**COG5 (Conserved oligomeric Golgi complex subunit 5) in Gallus gallus**

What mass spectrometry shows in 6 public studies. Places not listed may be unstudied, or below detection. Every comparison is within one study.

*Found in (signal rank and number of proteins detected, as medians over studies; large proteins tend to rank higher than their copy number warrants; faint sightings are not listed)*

- DT40 cells: #1900 of 6100 (1 study)
- embryonic fibroblasts: #1500 of 2300 (1 study)
- midbrain: #2500 of 5800 (1 study)
- chondrogenic micromass culture: #3000 of 5900 (1 study)
- brain: #3600 of 6300 (1 study)
- liver: #3300 of 5300 (1 study)

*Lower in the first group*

- day 6 vs day 1 of chondrogenic culture — chondrogenic micromass cultures from chicken embryonic limb bud chondroprogenitor cells — 1.7x (n=3)